# Polar metabolites in human A549 lung cancer cells carrying an inducible NRF2 shRNA and a Neh4/5-mutant NRF2 rescue construct, without doxycycline

NRF2 recruits the acetyltransferases CBP and p300 through its Neh4 and Neh5 transactivation domains. These A549 lung cancer cells carry a doxycycline-inducible shRNA against endogenous NRF2 and a shRNA-resistant NRF2 with mutated Neh4/5 domains, which cannot bind CBP/p300. In this study, that interaction was not required for NRF2-dependent cell growth, although CBP/p300 was important for NRF2-driven accumulation of glutathione. These cells were grown without doxycycline. Water-soluble metabolites were extracted and profiled by HILIC mass spectrometry.

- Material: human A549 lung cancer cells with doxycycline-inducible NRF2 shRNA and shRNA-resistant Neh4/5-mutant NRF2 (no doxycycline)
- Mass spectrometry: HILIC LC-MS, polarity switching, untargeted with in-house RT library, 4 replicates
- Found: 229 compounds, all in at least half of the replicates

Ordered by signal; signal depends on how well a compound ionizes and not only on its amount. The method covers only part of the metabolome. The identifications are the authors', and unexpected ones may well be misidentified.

- Phosphocholine
- Choline
- Arginine
- Glutamine
- Carnitine
- Nicotinamide
- cis-4-Hydroxyproline
- Creatine
- Glutamic acid or N-Acetylserine
- Proline
- Valine
- Betaine or 5-Aminopentanoic acid
- Glutathione
- Pyroglutamic acid
- Succinic acid or 4-Hydroxy-2-oxobutanoic acid
- N1-Methylnicotinamide
- CAR 3:0
- Histidine
- Acisoga
- N8-Acetylspermidine
- Leucine
- Glycerophosphocholine
- Adenosine or Deoxyguanosine
- Isoleucine
- Alanine or Sarcosine
- 5'-Methylthioadenosine
- CAR 2:0
- Acetylcholine
- CAR 4:0;Me
- Asparagine or Ureidopropionic acid
- Pantothenic acid
- Lysine
- Dimethylarginine
- Adenine
- CAR 4:0
- Phenylalanine
- Taurine
- GABA or Dimethylglycine
- Sorbitol or Mannitol
- N-Methylhistidine
- Putrescine
- S-Adenosylmethionine
- Aspartic acid
- Ala-Val or N2-Acetyllysine or Leucyl-glycine or N2-Acetyllysine
- N6,N6,N6-Trimethyllysine
- UDP-N-acetylglucosamine
- Dimethylxanthine
- Hexose
- Threonine or Homoserine
- Phenylacetylglycine
- Propionic acid or Lactaldehyde
- Xanthine
- Dopamine
- Methionine
- 3-Methyl-2-oxovaleric acid
- 2-Hydroxy-3-methylbutyric acid
- Pyruvic acid
- Tryptophan
- FMN
- Urea
- Serine
- Glu-Gln
- N-Acetylhistidine
- 4-Guanidinobutanoic acid
- DOPA
- Allantoin
- Glycine
- 4-Hydroxybenzoic acid or Dihydroxybenzaldehyde
- Homoarginine
- N6-Methyllysine
- N-Acetylputrescine
- Glycolic acid
- Pyridoxal
- Methionine sulfoxide
- Arg-Leu
- N-Carboxyethyl-gamma-aminobutyric acid
- Methylsuccinic acid
- Citrulline
- 2-Hydroxybutyric acid or 3-Hydroxyisobutyric acid
- N6,N6-Dimethyllysine
- N-Acetylmethionine
- Biotin
- Phosphonoacetaldehyde
- Crotonic acid
- Uracil
- Dihydrouracil
- N-Methylphenylalanine
- Lys-Leu
- NAD+
- 4-Acetamidobutanoic acid
- Guanidinosuccinic acid
- S-Adenosylhomocysteine
- Cytidine
- Citramalic acid
- Phosphatidylcholine
- Argininosuccinic acid
- Sucrose or Maltose
- LPC 18:1
- Tyrosine
- Guanidoacetic acid
- Ala-Leu
- Imidazole
- N-Acetylleucine
- Glyceraldehyde 3-phosphate or Dihydroxyacetone phosphate
- N-Methylglutamic acid
- Trimethylamine N-oxide
- Fructose 6-phosphate
- Pipecolic acid
- N-Acetylaspartic acid
- Azelaic acid
- Prolylglycine
- Glu-Glu
- Glu-Lys
- Erythrose
- Glycyl-Valine
- Xanthosine
- Acrylic acid or Pyruvaldehyde
- Methylimidazoleacetic acid
- Urocanic acid
- Fucose 1-phosphate
- 3-Methylpyruvic acid
- Methyl phosphate
- Uridine
- Adipic acid or 2-Methylglutaric acid
- Phenyl sulfate
- N-Acetylneuraminic acid
- Asp-Lys
- Pro-hydroxyPro
- Thiamine
- Hippuric acid
- 2-Phosphoglyceric acid or 3-Phosphoglyceric acid
- Indole
- Citraconic acid
- Sphingosine
- N-Acetylglucosamine 6-phosphate
- N5-Acetylornithine or N5-Ethylglutamine
- Ala-His
- Orotidine
- Glucose 6-phosphate
- Thymidine
- Phosphoenolpyruvic acid
- Asp-Leu or gamma-Glutamylvaline
- Arabitol
- 1-Methyladenosine
- Arginyl-proline
- Sapropterin
- Phenol
- AMP
- Cortol
- CAR 6:0
- Dimethyluric acid
- 1-Methylxanthine
- Isovalerylglycine
- Arg-Glu
- Phosphatidylinositol
- N-Acetyltaurine
- Ribose 5-phosphate
- Phosphoethanolamine
- Cystathionine
- Ornithine
- Leu-Gln
- Glu-Cys
- Inosine
- Aspartylglucosamine
- Ala-Pro
- N-Acetylglutamine
- CDP-ethanolamine
- Ribose
- Kynurenic acid
- o-Cresol sulfate or p-Cresol sulfate
- UMP
- Gly-Lys
- N-Acetylarginine
- O-Acetylhomoserine
- 1-Methylguanosine
- 3-Hydroxyanthranilic acid
- Pseudouridine
- 4-Imidazolone-5-propionic acid or Imidazolelactic acid
- Cortisol
- Leu-His
- Quinic acid
- CDP-choline
- N-Acetyltryptophan
- CAR 14:1
- Orotic acid
- IMP
- Lys-Lys
- NADP+
- N-Acetylglutamic acid
- Glycerol 3-phosphate
- 1-Pyrroline-5-carboxylic acid
- Creatinine
- Homocitrulline
- Cinnamoylglycine or Indole-3-lactic acid
- gamma-Glutamylhistidine
- Glycocholic acid
- Asp-Glu
- Glucosamine 6-phosphate
- Nicotinamide riboside
- Cystine
- Deoxyuridine
- Fructose 1,6-bisphosphate
- Kynurenine
- Ala-Ala
- Lys-Gln
- GDP-mannose
- 2-Hydroxypalmitic acid
- Cysteic acid
- UDP-glucose or UDP-galactose
- Hexanoic acid or Isocaproic acid
- Ser-Gln
- LPC 18:2
- Glu-Gly
- Ser-Val
- gamma-Glutamylalanine
- 4a-Carbinolamine tetrahydrobiopterin
- Glyceric acid
- GDP-fucose
- Sedoheptulose 7-phosphate
- Glu-Leu
- Galactaric acid
- gamma-Glutamylmethionine
- Glu-Thr
- Sedoheptulose
- Taurodeoxycholic acid or Taurochenodeoxycholic acid
- Octadecanedioic acid
- CMP
- GMP
- 2-Hydroxymyristic acid

The most intense signals are phosphocholine, choline, arginine, glutamine, carnitine, nicotinamide and creatine, with glutathione also near the top. Without doxycycline, endogenous NRF2 is still present, so this profile should resemble the parental cells.